**Keratin, type II cytoskeletal 80 (Krt80) in Mus musculus**

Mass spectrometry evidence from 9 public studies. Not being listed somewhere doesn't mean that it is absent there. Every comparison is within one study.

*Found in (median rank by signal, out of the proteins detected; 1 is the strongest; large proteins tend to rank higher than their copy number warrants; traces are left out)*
• saliva	no. 350 of 2700 (1 study)
• tear fluid	no. 280 of 1100 (1 study)
• cornea	no. 610 of 1100 (1 study)
• forepaw	no. 1200 of 3500 (1 study)
• skin	no. 1500 of 2700 (3 studies, 440 to 2200)
• back skin	no. 2300 of 3600 (1 study)

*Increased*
• 4 weeks vs 1 week of age [kidney of C57BL/6J mice]: 2.4x (n=10)

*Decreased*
• Foxn1 overexpression in keratinocytes vs GFP control, both in hypoxia [conditioned medium of cultured mouse keratinocytes co-cultured with dermal fibroblasts]: 2.8x
• imiquimod with vehicle gel vs vehicle gel only [back skin of adult mice]: 1.8x (n=6)